Hdgf (Hepatoma-derived growth factor), Rattus norvegicus

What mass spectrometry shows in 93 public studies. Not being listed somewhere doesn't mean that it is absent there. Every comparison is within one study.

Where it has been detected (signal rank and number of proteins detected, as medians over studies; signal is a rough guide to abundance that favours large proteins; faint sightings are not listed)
heart primordium; no. 320 of 7200 (1 study)
primitive heart tube; no. 470 of 7100 (1 study)
R28 cells; no. 410 of 4200 (1 study)
lung; no. 470 of 5100 (3 studies, 460 to 750)
neurointermediate lobe of pituitary; no. 590 of 7400 (2 studies, 470 to 710)
spleen; no. 370 of 2600 (1 study)
PC12 cells; no. 470 of 3600 (3 studies, 230 to 560)
retina; no. 180 of 520 (2 studies, 140 to 230)
INS-1E cells; no. 760 of 6300 (2 studies, 500 to 1000)
INS-1 cells; no. 690 of 5000 (1 study)
glomerulus; no. 860 of 6200 (1 study)
ovary; no. 540 of 2400 (1 study)
testis; no. 610 of 3000 (4 studies, 550 to 910)
INS-1 832/13 cells; no. 630 of 3200 (1 study)
bone marrow mesenchymal stromal cells; no. 980 of 7300 (1 study)
cortical neurons; no. 690 of 3300 (2 studies, 660 to 720)
bronchoalveolar lavage fluid; no. 400 of 1100 (1 study)
submandibular gland; no. 820 of 4700 (1 study)
liver microtissues; no. 370 of 880 (1 study)
oligodendrocyte precursor cells; no. 810 of 3400 (1 study)
cardiomyocytes; no. 820 of 3500 (4 studies, 520 to 1000)
kidney tubules; no. 1100 of 5900 (1 study)
cultured neuronal cells; no. 1100 of 6300 (1 study)
astrocytes; no. 940 of 3700 (1 study)
colon; no. 670 of 1800 (1 study)
thymus; no. 1000 of 3800 (1 study)
lateral septum; no. 1000 of 3800 (1 study)
ependymal cells; no. 580 of 1100 (1 study)
kidney; no. 1100 of 4000 (6 studies, 810 to 1400)
frontal cortex; no. 1400 of 5800 (2 studies, 1300 to 1400)
medial amygdala; no. 1300 of 4500 (1 study)
spinal cord; no. 1400 of 5500 (4 studies, 550 to 2700)
atrial cardiomyocytes; no. 1300 of 4400 (1 study)
cerebellum molecular layer; no. 1400 of 5100 (1 study)
liver; no. 1100 of 3300 (12 studies, middle half 920 to 1400)
skeletal muscle; no. 990 of 2600 (2 studies, 910 to 1100)
cardiac fibroblasts; no. 1100 of 2800 (1 study)
C6 cells; no. 800 of 1300 (1 study)
muscle; no. 840 of 1400 (1 study)
visual cortex; no. 990 of 1900 (1 study)
left atrium; no. 1800 of 5600 (1 study)
cerebral cortex; no. 1500 of 3900 (1 study)
medial prefrontal cortex; no. 1600 of 4500 (1 study)
NR8383 cells; no. 1900 of 6000 (1 study)
hippocampus; no. 1600 of 4400 (9 studies, middle half 1500 to 1700)
right atrium; no. 1900 of 5700 (1 study)
right ventricle; no. 1900 of 5300 (1 study)
heart ventricle; no. 1200 of 2100 (1 study)
neocortex; no. 1500 of 3300 (1 study)
heart; no. 1700 of 4000 (11 studies, middle half 940 to 2200)
primary hepatocytes; no. 1300 of 2200 (1 study)
brain; no. 1500 of 3000 (8 studies, middle half 1300 to 1700)
RCS cells; no. 1600 of 3400 (1 study)
cardiomyocyte-neuron co-culture; no. 1400 of 2500 (1 study)
cerebellar white matter; no. 2000 of 4900 (1 study)
trigeminal ganglion; no. 2000 of 4800 (1 study)
heart left ventricle; no. 1700 of 3600 (2 studies, 1600 to 1800)
left ventricle; no. 2300 of 5400 (1 study)
nucleus accumbens; no. 2600 of 5900 (2 studies, 2400 to 2800)
Sertoli cells; no. 2700 of 4400 (1 study)
spermatids; no. 2700 of 4200 (1 study)
spermatocytes; no. 3000 of 4300 (1 study)

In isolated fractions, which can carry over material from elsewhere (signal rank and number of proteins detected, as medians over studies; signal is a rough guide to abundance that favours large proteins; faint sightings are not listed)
INS-1E cells, cytoplasm; no. 400 of 6800 (1 study)
PC12 cells, culture medium; no. 220 of 1900 (1 study)
C6 cells, culture medium; no. 170 of 630 (1 study)
cultured neuronal cells, culture medium; no. 780 of 2900 (1 study)
INS-1E cells, membranes; no. 2600 of 9300 (1 study)

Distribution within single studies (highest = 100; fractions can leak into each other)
spleen 100, lung 84, testis 77, liver 51, down to skeletal muscle 28
fractions of INS-1E cells: cytoplasm 100, whole 29, membranes 7, nucleus 2

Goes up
left ventricle of heart of adult male Wistar rats; LPS-induced septic shock vs saline control: 1.8-fold (n=6)

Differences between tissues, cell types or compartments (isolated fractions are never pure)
femoral bone tissue of rats; defect callus with scaffold vs contralateral bone, diabetic rats, 21 days: 1.4-fold higher (n=4)
Rattus norvegicus INS-1E cells; cytoplasm vs total lysate: 2.7-fold higher (n=3)
Rattus norvegicus INS-1E cells; membrane fraction vs total lysate: 4.6-fold lower (n=3)
Rattus norvegicus INS-1E cells; nucleus vs total lysate: 17-fold lower (n=3)
heart tissue of rats; left atrium vs left ventricle: 1.6-fold higher (n=3)
Rattus norvegicus; testis vs liver, both fresh frozen: 2.1-fold higher (n=4)
Rattus norvegicus; testis vs kidney: 1.8-fold higher (n=4)
Rattus norvegicus; testis vs liver: 1.7-fold higher (n=3)

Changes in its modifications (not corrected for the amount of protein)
S103 phosphorylation (Q8VHK7): differentiated rat L6 myotubes; hyperosmotic stress vs untreated: 1.7-fold higher (n=3)
S107 phosphorylation (Q8VHK7): differentiated rat L6 myotubes; TPA vs untreated: 5.9-fold higher (n=3)